## CD630_24530 CRISPR-associated negative autoregulator in Clostridioides difficile

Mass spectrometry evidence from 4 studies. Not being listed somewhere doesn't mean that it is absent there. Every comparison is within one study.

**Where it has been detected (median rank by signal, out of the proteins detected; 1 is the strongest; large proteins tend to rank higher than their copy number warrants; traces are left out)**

cultured cells (Clostridioides difficile with Agathobacter rectalis) [no. 710 of 1700 (1 study)]
cultured cells [no. 710 of 1600 (3 studies, 360 to 840)]

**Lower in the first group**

spores of Clostridioides difficile 630 vs vegetative cells of Clostridioides difficile 630 grown in culture | spores vs vegetative cells | 1.5x (n=3)